== Phosphatidylinositol binding clathrin assembly protein (PICALM), Macaca fascicularis ==

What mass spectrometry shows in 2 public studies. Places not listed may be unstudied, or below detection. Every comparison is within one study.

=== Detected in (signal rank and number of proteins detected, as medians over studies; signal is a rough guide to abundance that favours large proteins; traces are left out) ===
spinal cord: rank 1800 of 5200 (1 study)
cerebral cortex: rank 1900 of 5300 (1 study)
liver: rank 1700 of 4300 (1 study)